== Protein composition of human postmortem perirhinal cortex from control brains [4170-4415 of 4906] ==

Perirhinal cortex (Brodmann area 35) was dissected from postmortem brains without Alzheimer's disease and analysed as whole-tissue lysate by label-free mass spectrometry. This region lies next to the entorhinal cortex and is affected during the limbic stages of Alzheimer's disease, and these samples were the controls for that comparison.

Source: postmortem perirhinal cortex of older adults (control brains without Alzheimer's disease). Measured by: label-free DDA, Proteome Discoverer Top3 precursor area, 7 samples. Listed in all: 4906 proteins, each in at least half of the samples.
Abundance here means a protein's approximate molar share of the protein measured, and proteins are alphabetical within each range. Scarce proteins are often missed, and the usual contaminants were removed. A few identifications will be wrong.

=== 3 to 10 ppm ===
gene name,description
ABCB10,"ATP-binding cassette sub-family B member 10, mitochondrial"
ABHD17C,Alpha/beta hydrolase domain-containing protein 17C
ABHD6,Monoacylglycerol lipase ABHD6
ABI3,ABI gene family member 3
ABLIM2,Actin-binding LIM protein 2
ACTL6B,Actin-like protein 6B
ADH1B,All-trans-retinol dehydrogenase [NAD(+)] ADH1B
ADPGK,ADP-dependent glucokinase
AGTRAP,Type-1 angiotensin II receptor-associated protein
ALG2,"Alpha-1,3/1,6-mannosyltransferase ALG2"
AMT,"Aminomethyltransferase, mitochondrial"
ANO3,Anoctamin-3
ANO4,Anoctamin-4
AP3S2,AP-3 complex subunit sigma-2
ARAP2,"Arf-GAP with Rho-GAP domain, ANK repeat and PH domain-containing protein 2"
ARHGEF10,Rho guanine nucleotide exchange factor 10
ARHGEF17,Rho guanine nucleotide exchange factor 17
ARHGEF18,Rho guanine nucleotide exchange factor 18
ARL10,ADP-ribosylation factor-like protein 10
ARPC5,Actin-related protein 2/3 complex subunit 5
ARSB,Arylsulfatase B
ATP11A,Phospholipid-transporting ATPase IH
AZU1,Azurocidin
BAG2,BAG family molecular chaperone regulator 2
BLOC1S1,Biogenesis of lysosome-related organelles complex 1 subunit 1
BTF3L4,Transcription factor BTF3 homolog 4
C19orf25,UPF0449 protein C19orf25
C2orf69,Mitochondrial protein C2orf69
C5,Complement C5
CAB39L,Calcium-binding protein 39-like
CACNB2,Voltage-dependent L-type calcium channel subunit beta-2
CAVIN3,Caveolae-associated protein 3
CBFB,Core-binding factor subunit beta
CCDC50,Coiled-coil domain-containing protein 50
CFHR5,Complement factor H-related protein 5
CLEC16A,Protein CLEC16A
CNN1,Calponin-1
CNTNAP4,Contactin-associated protein-like 4
COA4,"Cytochrome c oxidase assembly factor 4 homolog, mitochondrial"
COG2,Conserved oligomeric Golgi complex subunit 2
COG4,Conserved oligomeric Golgi complex subunit 4
COG6,Conserved oligomeric Golgi complex subunit 6
COG7,Conserved oligomeric Golgi complex subunit 7
COL15A1,Collagen alpha-1(XV) chain
CPM,Carboxypeptidase M
CPNE8,Copine-8
CRPPA,D-ribitol-5-phosphate cytidylyltransferase
DAB2IP,Disabled homolog 2-interacting protein
DCX,Neuronal migration protein doublecortin
DERA,Deoxyribose-phosphate aldolase
DNAJB12,DnaJ homolog subfamily B member 12
DNAJB6,DnaJ homolog subfamily B member 6
DNAJC9,DnaJ homolog subfamily C member 9
EBNA1BP2,Probable rRNA-processing protein EBP2
EDNRB,Endothelin receptor type B
ELMOD2,ELMO domain-containing protein 2
EMILIN1,EMILIN-1
EMILIN2,EMILIN-2
EPB41L5,Band 4.1-like protein 5
EPM2A,Laforin
ERGIC3,Endoplasmic reticulum-Golgi intermediate compartment protein 3
EXD2,Exonuclease 3'-5' domain-containing protein 2
F12,Coagulation factor XII
FA2H,Fatty acid 2-hydroxylase
FAM136A,Protein FAM136A
FBLN1,Fibulin-1
FCHO2,F-BAR domain only protein 2
FDFT1,Squalene synthase
FIG4,Polyphosphoinositide phosphatase
FKBP9,Peptidyl-prolyl cis-trans isomerase FKBP9
FOCAD,Focadhesin
GABRA5,Gamma-aminobutyric acid receptor subunit alpha-5
GATC,"Glutamyl-tRNA(Gln) amidotransferase subunit C, mitochondrial"
GDPGP1,GDP-D-glucose phosphorylase 1
GGCX,Vitamin K-dependent gamma-carboxylase
GGT5,Glutathione hydrolase 5 proenzyme
GLCCI1,Glucocorticoid-induced transcript 1 protein
GLDC,"Glycine dehydrogenase (decarboxylating), mitochondrial"
GLUD2,"Glutamate dehydrogenase 2, mitochondrial"
GOLGA2,Golgin subfamily A member 2
GOLPH3,Golgi phosphoprotein 3
GORASP2,Golgi reassembly-stacking protein 2
GPRIN3,G protein-regulated inducer of neurite outgrowth 3
GSPT2,Eukaryotic peptide chain release factor GTP-binding subunit ERF3B
GSTT1,Glutathione S-transferase theta-1
GUSB,Beta-glucuronidase
GYG2,Glycogenin-2
HDGF,Hepatoma-derived growth factor
HEATR5B,HEAT repeat-containing protein 5B
HECW1,E3 ubiquitin-protein ligase HECW1
HIF1AN,Hypoxia-inducible factor 1-alpha inhibitor
HMOX1,Heme oxygenase 1
HOMER3,Homer protein homolog 3
IGF1R,Insulin-like growth factor 1 receptor
IGHG2,Immunoglobulin heavy constant gamma 2
IGKV2D-29,Immunoglobulin kappa variable 2D-29
INPP4B,Inositol polyphosphate 4-phosphatase type II
IRAG1,"Inositol 1,4,5-triphosphate receptor associated 1"
JMY,Junction-mediating and -regulatory protein
KCNA1,Potassium voltage-gated channel subfamily A member 1
KCNAB1,Voltage-gated potassium channel subunit beta-1
KCNC2,Voltage-gated potassium channel KCNC2
KCNH1,Voltage-gated delayed rectifier potassium channel KCNH1
KCNK1,Potassium channel subfamily K member 1
KLHL42,Kelch-like protein 42
KLK6,Kallikrein-6
KRT18,"Keratin, type I cytoskeletal 18"
LAGE3,EKC/KEOPS complex subunit LAGE3
LSM14A,Protein LSM14 homolog A
LURAP1,Leucine rich adaptor protein 1
LYRM7,Complex III assembly factor LYRM7
MAGI3,"Membrane-associated guanylate kinase, WW and PDZ domain-containing protein 3"
MAP3K7,Mitogen-activated protein kinase kinase kinase 7
MAP4K3,Mitogen-activated protein kinase kinase kinase kinase 3
MBLAC1,Metallo-beta-lactamase domain-containing protein 1
MCTP1,Multiple C2 and transmembrane domain-containing protein 1
MEF2D,Myocyte-specific enhancer factor 2D
MEGF10,Multiple epidermal growth factor-like domains protein 10
MIA2,Melanoma inhibitory activity protein 2
MLF1,Myeloid leukemia factor 1
MOAP1,Modulator of apoptosis 1
MOCS3,Adenylyltransferase and sulfurtransferase MOCS3
MRE11,Double-strand break repair protein MRE11
MRM3,"rRNA methyltransferase 3, mitochondrial"
MRPL15,Large ribosomal subunit protein uL15m
MRPL24,Large ribosomal subunit protein uL24m
MRPL47,Large ribosomal subunit protein uL29m
MRPL53,Large ribosomal subunit protein mL53
MRPS6,Small ribosomal subunit protein bS6m
MTIF3,"Translation initiation factor IF-3, mitochondrial"
MYBBP1A,Myb-binding protein 1A
MYO1F,Unconventional myosin-If
MYO9A,Unconventional myosin-IXa
NECAP2,Adaptin ear-binding coat-associated protein 2
NEU3,Sialidase-3
NFIA,Nuclear factor 1 A-type
NMD3,60S ribosomal export protein NMD3
NOL3,Nucleolar protein 3
NPEPL1,Probable aminopeptidase NPEPL1
NRP1,Neuropilin-1
NSDHL,"Sterol-4-alpha-carboxylate 3-dehydrogenase, decarboxylating"
NSG2,Neuronal vesicle trafficking-associated protein 2
NUDT10,Diphosphoinositol polyphosphate phosphohydrolase 3-alpha
NUP155,Nuclear pore complex protein Nup155
NUP43,Nucleoporin Nup43
NWD2,NACHT and WD repeat domain-containing protein 2
OGFRL1,Opioid growth factor receptor-like protein 1
OLFM2,Noelin-2
OSBPL3,Oxysterol-binding protein-related protein 3
OSBPL6,Oxysterol-binding protein-related protein 6
P4HA1,Prolyl 4-hydroxylase subunit alpha-1
PALS1,Protein PALS1
PAPSS1,Bifunctional 3'-phosphoadenosine 5'-phosphosulfate synthase 1
PARL,"Presenilin-associated rhomboid-like protein, mitochondrial"
PARS2,"Probable proline--tRNA ligase, mitochondrial"
PBLD,Phenazine biosynthesis-like domain-containing protein
PCYT1A,Choline-phosphate cytidylyltransferase A
PDE6D,"Retinal rod rhodopsin-sensitive cGMP 3',5'-cyclic phosphodiesterase subunit delta"
PEX16,Peroxisomal membrane protein PEX16
PHKA2,"Phosphorylase b kinase regulatory subunit alpha, liver isoform"
PHLDA3,Pleckstrin homology-like domain family A member 3
PIGK,GPI-anchor transamidase
PKN1,Serine/threonine-protein kinase N1
PLPPR2,Phospholipid phosphatase-related protein type 2
PODXL2,Podocalyxin-like protein 2
PPEF1,Serine/threonine-protein phosphatase with EF-hands 1
PPIP5K1,Inositol hexakisphosphate and diphosphoinositol-pentakisphosphate kinase 1
PQBP1,Polyglutamine-binding protein 1
PRCP,Lysosomal Pro-X carboxypeptidase
PRP4K,Serine/threonine-protein kinase PRP4 homolog
PRPS2,Ribose-phosphate pyrophosphokinase 2
PRTN3,Myeloblastin
PSMD14,26S proteasome non-ATPase regulatory subunit 14
PTP4A2,Protein tyrosine phosphatase type IVA 2
PTPN6,Tyrosine-protein phosphatase non-receptor type 6
PTPRK,Receptor-type tyrosine-protein phosphatase kappa
PYCR2,Pyrroline-5-carboxylate reductase 2
QTRT1,Queuine tRNA-ribosyltransferase catalytic subunit 1
R3HDM2,R3H domain-containing protein 2
RAB3A,Ras-related protein Rab-3A
RAB3B,Ras-related protein Rab-3B
RAB40C,Ras-related protein Rab-40C
RAP2B,Ras-related protein Rap-2b
RAP2C,Ras-related protein Rap-2c
RASA3,Ras GTPase-activating protein 3
RBM17,Splicing factor 45
RETSAT,"All-trans-retinol 13,14-reductase"
RNF114,E3 ubiquitin-protein ligase RNF114
RPA2,Replication protein A 32 kDa subunit
RPAP1,RNA polymerase II-associated protein 1
RPRD1B,Regulation of nuclear pre-mRNA domain-containing protein 1B
RUNDC3B,RUN domain-containing protein 3B
SDHAF4,"Succinate dehydrogenase assembly factor 4, mitochondrial"
SEC61A2,Protein transport protein Sec61 subunit alpha isoform 2
SEC63,Translocation protein SEC63 homolog
SEL1L,Protein sel-1 homolog 1
SGCD,Delta-sarcoglycan
SGK3,Serine/threonine-protein kinase Sgk3
SLC11A2,Natural resistance-associated macrophage protein 2
SLC12A9,Solute carrier family 12 member 9
SLC25A36,Solute carrier family 25 member 36
SLC5A3,Sodium/myo-inositol cotransporter
SLITRK1,SLIT and NTRK-like protein 1
SMAD9,Mothers against decapentaplegic homolog 9
SMARCA2,SWI/SNF-related matrix-associated actin-dependent regulator of chromatin subfamily A member 2
SNRNP40,U5 small nuclear ribonucleoprotein 40 kDa protein
SNW1,SNW domain-containing protein 1
SOWAHA,Ankyrin repeat domain-containing protein SOWAHA
SQOR,"Sulfide:quinone oxidoreductase, mitochondrial"
SRGAP1,SLIT-ROBO Rho GTPase-activating protein 1
SSH2,Protein phosphatase Slingshot homolog 2
STAB1,Stabilin-1
STAT2,Signal transducer and activator of transcription 2
SUN1,SUN domain-containing protein 1
TBRG4,FAST kinase domain-containing protein 4
TCEAL5,Transcription elongation factor A protein-like 5
TMEFF1,Tomoregulin-1
TNS3,Tensin-3
TPMT,Thiopurine S-methyltransferase
TPST1,Protein-tyrosine sulfotransferase 1
TRAPPC2,Trafficking protein particle complex subunit 2
TRHDE,Thyrotropin-releasing hormone-degrading ectoenzyme
TRIP12,E3 ubiquitin-protein ligase TRIP12
TRIR,Telomerase RNA component interacting RNase
TTC39C,Tetratricopeptide repeat protein 39C
TTC4,Tetratricopeptide repeat protein 4
TTL,Tubulin--tyrosine ligase
TYW5,tRNA wybutosine-synthesizing protein 5
UBASH3B,Ubiquitin-associated and SH3 domain-containing protein B
UBE4B,Ubiquitin conjugation factor E4 B
UCKL1,Uridine-cytidine kinase-like 1
UGDH,UDP-glucose 6-dehydrogenase
UNC119B,Protein unc-119 homolog B
UNC5A,Netrin receptor UNC5A
USP10,Ubiquitin carboxyl-terminal hydrolase 10
USP31,Ubiquitin carboxyl-terminal hydrolase 31
UVRAG,UV radiation resistance-associated gene protein
VPS39,Vam6/Vps39-like protein
WASH2P,WAS protein family homolog 2
WDR54,WD repeat-containing protein 54
WLS,Protein wntless homolog
XPNPEP3,Xaa-Pro aminopeptidase 3
ZDHHC17,Palmitoyltransferase ZDHHC17
ZDHHC20,Palmitoyltransferase ZDHHC20
ZDHHC9,Palmitoyltransferase ZDHHC9
ZNF185,Zinc finger protein 185